Chlamydomonas reinhardtii CHLRE_03g202950v5 – Calmodulin

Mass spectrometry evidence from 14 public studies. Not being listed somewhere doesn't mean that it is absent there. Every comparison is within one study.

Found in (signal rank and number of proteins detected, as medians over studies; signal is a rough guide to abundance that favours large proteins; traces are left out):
- cultured cells	#760 of 2400 (14 studies, middle half 730 to 980)

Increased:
- Chlamydomonas reinhardtii CC-4349 cells grown photoautotrophically; very low CO2 (24 h) vs high CO2, in wild type: 1.7-fold (n=6)
- Chlamydomonas reinhardtii CC-4349 cells grown photoautotrophically; very low CO2 (24 h) vs high CO2, in CP12 deletion mutant: 2-fold (n=6)